## CELE_W09D10.4 (Protein phosphatase), Caenorhabditis elegans [O18183]

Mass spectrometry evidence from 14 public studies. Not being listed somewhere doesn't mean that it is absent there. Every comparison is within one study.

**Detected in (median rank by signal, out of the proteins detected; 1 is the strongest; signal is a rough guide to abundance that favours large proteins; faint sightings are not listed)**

* dauer larva: #1500 of 3100 (1 study)
* young adult: #2300 of 4900 (1 study)
* whole body: #2500 of 5100 (3 studies, 2100 to 2600)
* whole organism: #2600 of 4800 (4 studies, 2300 to 2700)
* whole animal: #3100 of 5200 (2 studies, 2800 to 3500)

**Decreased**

* insoluble protein aggregates from Caenorhabditis elegans | day 6 vs day 0, wild type | 2-fold (n=3)
* whole adult Caenorhabditis elegans worms fed E. coli HT115 | adult day 12 vs adult day 2, both control RNAi | 1.6-fold (n=5)
* whole 4-day-old adult Caenorhabditis elegans EG1285 unc-47p::GFP GABAergic reporter worms | 200 µg/mL silica nanoparticles vs water mock control | 1.6-fold (n=6)

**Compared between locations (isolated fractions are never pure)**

* Caenorhabditis elegans | gonad vs intestine, tissue pooled from five worms | 1.8-fold lower (n=4)